Title: Ethanolamine

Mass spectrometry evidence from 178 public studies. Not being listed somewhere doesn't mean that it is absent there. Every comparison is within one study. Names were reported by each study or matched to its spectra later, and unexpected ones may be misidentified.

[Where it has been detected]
- blood plasma (Homo sapiens); 17 studies
- liver (Mus musculus); 14 studies
- blood serum (Mus musculus); 13 studies
- blood serum (Homo sapiens); 11 studies
- heart (Mus musculus); 7 studies
- blood plasma (Mus musculus); 6 studies
- gastrocnemius muscle (Mus musculus); 6 studies
- urine (Homo sapiens); 5 studies
- brain (Mus musculus); 4 studies
- skeletal muscle (Mus musculus); 4 studies
- heart (Rattus norvegicus); 4 studies
- liver (Rattus norvegicus); 4 studies
- cerebrospinal fluid (Homo sapiens); 3 studies
- liver (Homo sapiens); 3 studies
- lung (Mus musculus); 3 studies
- blood plasma (Rattus norvegicus); 3 studies
- cultured cells (Escherichia coli); 2 studies
- MDA-MB-468 cells (Homo sapiens); 2 studies
- red blood cells (Homo sapiens); 2 studies
- MDA-MB-231 cells (Homo sapiens); 2 studies
- HEK293T cells (Homo sapiens); 2 studies
- embryo (Hordeum vulgare); 2 studies
- leaf (Lactuca sativa); 2 studies
- kidney (Mus musculus); 2 studies
- bone marrow-derived macrophages (Mus musculus); 2 studies
- small intestine contents (Mus musculus); 2 studies
- cultured cells (Saccharomyces cerevisiae); 2 studies
- cultured cells (Salmonella enterica); 2 studies
- cultured cells (Acinetobacter johnsonii); 1 study
- cultured cells (Acinetobacter radioresistens); 1 study
- eggs (Aedes albopictus); 1 study
- shoot (Arabidopsis thaliana); 1 study
- inflorescence (Arabidopsis thaliana); 1 study
- leaf (Arabidopsis thaliana); 1 study
- root (Arabidopsis thaliana); 1 study
- cultured cells (Auxenochlorella protothecoides); 1 study
- skeletal muscle (Bos taurus); 1 study
- blood plasma (Bos taurus); 1 study
- uterine fluid (Bos taurus); 1 study
- whole animal (Caenorhabditis elegans); 1 study
- duodenum (Canis lupus familiaris); 1 study
- ileum (Canis lupus familiaris); 1 study
- biceps femoris muscle (Canis lupus familiaris); 1 study
- long digital extensor muscle (Canis lupus familiaris); 1 study
- feces (Canis lupus familiaris); 1 study
- milk (Capra hircus); 1 study
- edible part (Capsicum annuum); 1 study
- whole larvae (Centroptilum triangulifer); 1 study
- cultured cells (Chlamydomonas reinhardtii); 1 study
- embryo (Danio rerio); 1 study
- edible part (Daucus carota); 1 study
- whole body (Drosophila melanogaster); 1 study
- head (Drosophila melanogaster); 1 study
- feces (Felis catus); 1 study
- fruit (Fragaria x ananassa); 1 study
- cultured cells (Fusobacterium nucleatum); 1 study
- edible part (Glycine max); 1 study
- cultured cells (Haemophilus influenzae); 1 study
- latex (Hevea brasiliensis); 1 study
- scalp (Homo sapiens); 1 study
- BeWo cells (Homo sapiens); 1 study
- pluripotent stem cells (Homo sapiens); 1 study
- induced neurons (Homo sapiens); 1 study
- bone marrow plasma (Homo sapiens); 1 study
- skeletal muscle (Homo sapiens); 1 study
- PC-3 cells (Homo sapiens); 1 study
- skin fibroblasts (Homo sapiens); 1 study
- K562 cells (Homo sapiens); 1 study
- jejunum lumen (Homo sapiens); 1 study
- saliva (Homo sapiens); 1 study
- BIN-67 cells (Homo sapiens); 1 study
- cerebellum (Homo sapiens); 1 study
- inferior temporal gyrus (Homo sapiens); 1 study
- esophagus (Homo sapiens); 1 study
- rectal tumor (Homo sapiens); 1 study
- CAL-120 cells (Homo sapiens); 1 study
- HCC1806 cells (Homo sapiens); 1 study
- Hs 578T cells (Homo sapiens); 1 study
- MCF7 cells (Homo sapiens); 1 study
- SUM159PT cells (Homo sapiens); 1 study
- BT-474 cells (Homo sapiens); 1 study
- T cells (Homo sapiens); 1 study
- MIA PaCa-2 cells (Homo sapiens); 1 study
- HEK293 cells (Homo sapiens); 1 study
- iPSC-derived microglia (Homo sapiens); 1 study
- red blood cells (Homo sapiens with Babesia divergens); 1 study
- IMR-90 cells (Homo sapiens); 1 study
- edible part (Lactuca sativa); 1 study
- seed (Lens culinaris); 1 study
- pupa (Megachile rotundata); 1 study
- brain (Mesocricetus auratus); 1 study
- juvenile (Metacarcinus magister); 1 study
- blood plasma (Mirounga angustirostris); 1 study
- cultured cells (Mortierella alpina); 1 study
- hindbrain (Mus musculus); 1 study
- glioblastoma neurospheres (Mus musculus); 1 study
- heart left ventricle (Mus musculus); 1 study
- blood serum (Mus musculus with Pseudomonas aeruginosa); 1 study
- blood (Mus musculus); 1 study
- C2C12 myoblasts (Mus musculus); 1 study
- cecal contents (Mus musculus with Clostridium sporogenes); 1 study
- feces (Mus musculus with Clostridium sporogenes); 1 study
- urine (Mus musculus); 1 study
- hematopoietic stem and progenitor cells (Mus musculus); 1 study
- heart ventricle (Mus musculus); 1 study
- subcutaneous adipose tissue (Mus musculus); 1 study
- lung airways (Mus musculus); 1 study
- cecal contents (Mus musculus); 1 study
- cecal contents (Mus musculus with Eggerthella lenta); 1 study
- large intestine contents (Mus musculus); 1 study
- large intestine contents (Mus musculus with Eggerthella lenta); 1 study
- small intestine contents (Mus musculus with Eggerthella lenta); 1 study
- T cells (Mus musculus); 1 study
- leaf (Nicotiana tabacum); 1 study
- leaf (Nicotiana tabacum with Cucumber mosaic virus); 1 study
- edible part (Ocimum basilicum); 1 study
- leaf (Ocimum basilicum); 1 study
- skeletal muscle (Oryctolagus cuniculus); 1 study
- leaf (Panicum maximum); 1 study
- fruit (Phoenix dactylifera); 1 study
- brain (Rattus norvegicus); 1 study
- duodenum (Rattus norvegicus); 1 study
- ileum (Rattus norvegicus); 1 study
- kidney cortex (Rattus norvegicus); 1 study
- kidney outer medulla (Rattus norvegicus); 1 study
- urine (Rattus norvegicus); 1 study
- amniotic fluid (Rattus norvegicus); 1 study
- blood serum (Rattus norvegicus); 1 study
- esophageal epithelium (Rattus norvegicus); 1 study
- hippocampus (Rattus norvegicus); 1 study
- gastrocnemius muscle (Rattus norvegicus); 1 study
- kidney (Rattus norvegicus); 1 study
- lung (Rattus norvegicus); 1 study
- brown adipose tissue (Rattus norvegicus); 1 study
- white adipose tissue (Rattus norvegicus); 1 study
- cerebral cortex (Rattus norvegicus); 1 study
- seed (Solanum lycopersicum with Solanum pimpinellifolium); 1 study
- fruit (Solanum lycopersicum); 1 study
- cultured cells (Staphylococcus aureus); 1 study
- feces (Sus scrofa); 1 study
- feces (Sus scrofa with Escherichia coli); 1 study
- jejunum (Sus scrofa); 1 study
- root (Thesium chinense); 1 study
- haustorium (Thesium chinense); 1 study
- seed (Vigna unguiculata); 1 study
- tadpole (Xenopus tropicalis); 1 study
- whole tadpole (Xenopus tropicalis); 1 study
- shoot (Zea mays); 1 study
- leaf (Zea mays); 1 study
- kernel (Zea mays); 1 study
- feces (microbial community with Canis lupus familiaris); 1 study
- small intestine lumen (microbial community with Homo sapiens); 1 study
- stool (microbial community with Homo sapiens); 1 study
- cultured cells (microbial community); 1 study

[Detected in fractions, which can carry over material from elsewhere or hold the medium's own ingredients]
- HL-1 cells, culture medium (Mus musculus); 2 studies
- cultured cells, culture medium (Acinetobacter johnsonii); 1 study
- cultured cells, culture medium (Acinetobacter radioresistens); 1 study
- cultured cells, culture medium (Escherichia coli); 1 study
- erythrocyte culture medium, culture medium (Homo sapiens); 1 study
- erythrocyte culture medium, culture medium (Homo sapiens with Babesia divergens); 1 study
- skeletal muscle, mitochondrial matrix (Mus musculus); 1 study
- skeletal muscle, extramitochondrial buffer (Mus musculus); 1 study
- C2C12 myotubes, culture medium (Mus musculus); 1 study
- culture medium (Mus musculus); 1 study
- feces, extracellular vesicles (microbial community with Homo sapiens); 1 study

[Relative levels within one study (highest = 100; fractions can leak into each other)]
- Canis lupus familiaris: duodenum 100, ileum 49, colon 1, rectum 1

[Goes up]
- other liver disease (cirrhosis) vs healthy donors — peripheral blood serum of adult humans — 2.8× (n=9)
- HCT-116 xenograft (vehicle) vs healthy mice — serum of male mice — 1.5× (n=5)
- 40 uM Fasnall vs untreated — human BT-474 breast cancer cells (intracellular metabolites) — 1.5× (n=3)
- 40 uM Fasnall plus 5 mM dimethylmalonate vs 40 uM Fasnall alone — human BT-474 breast cancer cells (intracellular metabolites) — 2.7× (n=3)
- tamoxifen (24 h, FOXO1-ER activation) vs vehicle — C2C12 myoblasts expressing FOXO1-estrogen receptor fusion protein — 1.7× (n=3)
- 0.1% Kleenol 30 vs untreated — cell-free culture broth of Acinetobacter johnsonii 2P08AA grown in 0.2x M9 medium with 25 µM Fe and ethanol — 5.6× (n=3)
- 4 h methionine removal vs 0 h (methionine-supplemented) — met6 knockout Saccharomyces cerevisiae CEN.PK cells — 2.4× (n=3)
- 15 h methionine removal vs 0 h (methionine-supplemented) — met6 knockout Saccharomyces cerevisiae CEN.PK cells — 15× (n=3)
- 6 h after SAM withdrawal vs 0 h — SAM1 SAM2 double-knockout Saccharomyces cerevisiae cells (CEN.PK) — 2.1× (n=3)
- 15 h after SAM withdrawal vs 0 h — SAM1 SAM2 double-knockout Saccharomyces cerevisiae cells (CEN.PK) — 8.6× (n=3)
- early stage ESCC tumour vs normal tissue — esophageal mucosa tissue from people with or without esophageal squamous cell carcinoma — 2.2× (n=16)
- 48 h fasting vs control — gastrocnemius muscle of 4-month-old male C57BL/6J mice — 2.1× (n=4)
- SDHB knockout vs wild type — human HEK293T cells — 1.8× (n=6)
- MuRF1 shRNA vs scrambled shRNA, no stretch — culture medium of HL-1 atrial cardiomyocyte cells transduced with MuRF1 shRNA adenovirus vs culture medium of HL-1 atrial cardiomyocyte cells transduced with scrambled shRNA adenovirus — quantified only in MuRF1 KD no stretch (n=6)
- red LED (680 nm) vs white fluorescent light, 1 day at 300 µmol/(m2 s) — third leaf of red leaf lettuce (cv. Banchu Red Fire) seedlings grown hydroponically — 1.8× (n=5)
- hSPAR overexpression vs empty vector — human MDA-MB-231 breast cancer cells — 2.8× (n=3)
- hSPAR-C overexpression vs empty vector — human MDA-MB-231 breast cancer cells — 3.6× (n=3)
- homocysteine medium (48 h) vs methionine medium — human MDA-MB-468 breast cancer cells — 1.7× (n=4)
- germinated 24 h (30 °C, 6 h light, 110% water) vs soaked 5 h — seeds of cowpea (Vigna unguiculata) — 1.8× (n=3)
- 35 °C vs 25 °C germination, both 12 h light and 140% water — seeds of cowpea (Vigna unguiculata) — 1.6× (n=3)
- early imbibition at 25°C (12 h) vs dry seeds — seeds of Lens culinaris cv. Anicia — 3.2× (n=3)
- early imbibition at 30°C (8 h) vs dry seeds — seeds of Lens culinaris cv. Anicia — 3.5× (n=3)
- human IMPDH2 S160del overexpression vs uninjected — whole stage 41 Xenopus tropicalis tadpoles — 1.8× (n=5)
- human IMPDH2 S160del vs wild-type human IMPDH2 overexpression — whole stage 41 Xenopus tropicalis tadpoles — 1.6× (n=5)

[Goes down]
- human amylin transgenic (HIP) vs wild type — plasma of 1-year-old rats — 1.6× (n=10)
- LPS + IFN-gamma (18 h) vs untreated, in wild-type cells — bone marrow-derived macrophages from mice — 1.7× (n=4)
- LPS + IFN-gamma (18 h) vs untreated, in Hif1a knockout cells — bone marrow-derived macrophages from mice — 2.1× (n=4)
- HIP human amylin transgenic vs wild type — brain of 1-year-old rats — 1.6× (n=10)
- ridA knockout vs wild type — Salmonella enterica cells grown in M9 minimal medium — 1.6× (n=6)
- ridA Rid2 Rid7 triple knockout vs wild type — Salmonella enterica cells grown in M9 minimal medium — 1.7× (n=6)
- clindamycin with placebo (days 26-28) vs baseline — feces of healthy adult domestic shorthair cats — 2.6× (n=8)
- clindamycin with synbiotic (end of 21-day treatment) vs baseline — feces of healthy adult domestic shorthair research cats — 2.2× (n=7)
- paclitaxel (24 h) vs untreated — human HCT-116 colorectal cancer cells — 12× (n=4)
- Fasnall (1 h) vs control — liver of adult female NSG mice — 2.2× (n=3)
- Fasnall (6 h) vs control — liver of adult female NSG mice — 2.6× (n=3)
- melanized pupae vs red-eye pupae — whole pupae of the alfalfa leafcutting bee Megachile rotundata — 1.6× (n=20)
- cows with metritis vs matched cows without metritis, on the day of metritis diagnosis — uterine fluid of Holstein dairy cows — 1.9× (n=52)

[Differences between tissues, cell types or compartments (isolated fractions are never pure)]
- colon vs ileum — intestinal contents of healthy adult dogs — 23× lower (n=6)
- ileum vs duodenum — intestinal contents of healthy adult dogs — 2.7× lower (n=6)